# YIL002W-A Uncharacterized protein YIL002W-A in Saccharomyces cerevisiae

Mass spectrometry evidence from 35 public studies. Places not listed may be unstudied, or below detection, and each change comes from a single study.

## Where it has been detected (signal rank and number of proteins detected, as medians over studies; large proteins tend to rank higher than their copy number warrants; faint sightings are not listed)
  colonies [#1200 of 2500 (1 study)]
  cultured cells [#1400 of 3500 (31 studies, middle half 820 to 1600)]

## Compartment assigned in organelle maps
  mitochondrion [yeast cells]

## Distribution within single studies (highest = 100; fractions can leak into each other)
  fractions of cultured cells: cytosol 100, 6,000 g pellet 96, 3,000 g pellet 74, 1,000 g pellet 72, down to 78,000 g pellet 20

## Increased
  Saccharomyces cerevisiae cells | 30 min recovery vs YPE growth, wild type | 1.6x (n=3)
  Saccharomyces cerevisiae cells | 2 h recovery vs YPE growth, wild type | 2.4x (n=3)
  clarified lysate of Saccharomyces cerevisiae BY4742 cells from log-phase culture | desiccated and rehydrated soluble fraction vs total lysate | 1.5x (n=3)
  haploid Saccharomyces cerevisiae cells grown in SCD medium | prior heat shock vs no heat shock, 1 h glucose starvation | 2.2x (n=4)

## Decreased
  wild-type Saccharomyces cerevisiae cells grown in SCD medium | tunicamycin (4 h) vs untreated | 1.8x (n=4)
  diploid SK1 budding yeast cells | 5 h vs 0 h in sporulation medium | 1.9x (n=3)

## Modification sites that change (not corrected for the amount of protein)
  T5 phosphorylation (Q3E7Z5): Saccharomyces cerevisiae BY4741 cells | starvation vs exponential growth | 4.3x higher (n=2)